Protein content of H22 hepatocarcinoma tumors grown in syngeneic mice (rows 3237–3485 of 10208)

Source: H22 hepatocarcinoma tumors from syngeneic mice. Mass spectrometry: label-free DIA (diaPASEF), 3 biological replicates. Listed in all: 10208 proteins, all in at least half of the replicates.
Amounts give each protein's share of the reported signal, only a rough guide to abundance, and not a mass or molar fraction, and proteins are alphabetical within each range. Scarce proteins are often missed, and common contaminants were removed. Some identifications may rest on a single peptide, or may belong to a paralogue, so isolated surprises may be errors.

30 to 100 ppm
A1bg; Acsl5; Alkbh3; Anapc7; Armc10; Bcl7c; Bphl; Ca4; Carmil3.
Cdh13; Cdkn2aip; Cep170; Clptm1l; Cmpk2; Coa3; Col5a1; Commd5; Crk.
Cryzl1; Cthrc1; Ddx54; Dhcr7; Dock2; Exoc7; Fau; Fhl2; Fntb.
Galt; Gapdhs; Gimap4; Golph3; Gtf2a1; H2-L; H2-Q8; Hmgcs1; Hmox1.
Isca2; Jak1; Jtb; Kirrel1; Kntc1; Ldah; Ldlrap1; Lrmda; Man1b1.
Mia3; Mrpl11; Mrpl43; Mrpl49; Nat10; Ndufa5; Nek7; Niban1; Opa1.
Polr1g; Polr2g; Polr2j; Ppan; Ppp1r8; Ppp1r9b; Procr; Ptgds; Ptpn2.
Ptpra; Pygl; Rabac1; Rars2; Rbm34; Rcor1; Reep4; Rraga; Selenos.
Slc39a7; Slc44a1; Smyd5; Tacc3; Timm29; Tmem30a; Tmod1; Tns1; Tollip.
Trappc1; Tyw1; Vhl; Vps28; Zc3h15; Zc3hc1; Znf638; Znrd2.

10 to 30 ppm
Abraxas1; Acp5; Acsf2; Adgre1; Adi1; Amacr; Apod; Apom; Appl1; Arhgef15; Armc6; Arrb2; Atl2.
Atp7a; Bcl2l1; Brd2; Casq1; Ccdc6; Ccdc93; Ccs; Cd2ap; Cda; Cdk6; Cers5; Cetn3; Cfap20.
Chm; Coq4; Cstf1; Ctnnb1; Dbn1; Dbr1; Dcaf1; Dlgap4; Dpf2; Eif4g3; Eny2; Epha2; Ercc6l.
Ero1b; Exo1; Exoc1; F10; Fdx1; Fip1l1; Fitm2; Gcsh; Git1; Golga2; Gpc1; Gpx7; Gsk3a.
Gstm3; Hacd2; Hddc2; Hells; Hibch; Hsd11b1; Hspb1; Htt; Il1rn; Isy1; Itga2b; Kdm5c; Las1l.
Lpcat2; Lrrfip2; Ltv1; Luzp1; Lyn; Lyrm4; Man1a1; Man1a2; Map4k4; Mapk9; Mars2; Mdc1; Mmp14.
Mrpl1; Mrpl17; Mrpl2; Mrpl4; Mrpl53; Mrps11; Mrps24; Mrps7; Msto1; Mtif2; Mtpap; Nadk2; Nbeal2.
Nrf1; Nutf2; Osbpl8; Osgep; P01823 (Ig heavy chain V region 36-60); Palld; Pals2; Pdcd2; Pde9a; Pfkfb4; Pgam2; Pik3r4; Pip4p2.
Plcg2; Pofut2; Poglut2; Pold2; Ppp2r1b; Ppp2r5c; Ppp4r2; Prrc2a; Pwp2; Q8WUR0 (Protein C19orf12 homolog); Rab3gap2; Rabl6; Rb1cc1.
Renbp; Reps1; Rexo4; Rpl7l1; Sec11c; Selenoh; Setd7; Sh3bp1; Slc23a2; Slc27a4; Slc44a2; Slfn1; Sltm.
Srpk2; St3gal6; Sun2; Tbc1d13; Tfam; Tfip11; Tktl1; Tmsb10; Tnfaip8l1; Tom1; Top1mt; Trim24; Ttc39b.
Tut1; Txnrd2; Uck1; Vamp7; Virma; Vps11; Vps33a; Vps45; Vps51; Washc4; Wdr82; Wiz; Wtap.
Xpo4; Yrdc; Znf518b; Znfx1.